Title: 9,10-EpOME

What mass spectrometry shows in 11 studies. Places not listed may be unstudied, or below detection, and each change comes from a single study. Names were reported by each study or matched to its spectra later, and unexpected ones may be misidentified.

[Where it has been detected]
* blood plasma (Homo sapiens)  4 studies
* liver (Mus musculus)  2 studies
* mother bulb (Corydalis yanhusuo)  1 study
* son bulb (Corydalis yanhusuo)  1 study
* liver (Homo sapiens)  1 study
* feces (Homo sapiens)  1 study
* liver (Macaca fascicularis)  1 study
* blood serum (Macaca fascicularis)  1 study
* hepatic portal vein serum (Macaca fascicularis)  1 study
* heart (Mus musculus)  1 study
* kidney cortex (Mus musculus)  1 study

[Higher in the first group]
* maturity period vs expansion period — mother bulbs of field-grown Corydalis yanhusuo — 3.9-fold (n=3)
* maturity period vs expansion period — son bulbs of field-grown Corydalis yanhusuo — 2.3-fold (n=3)

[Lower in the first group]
* vitamin A-deficient diet vs regular chow, in wild type mice — kidney cortex of adult male C57BL/6 mice — 2.1-fold (n=4)

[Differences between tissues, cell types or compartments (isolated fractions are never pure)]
* son bulb vs mother bulb, expansion period — Corydalis yanhusuo — 2.4-fold higher (n=3)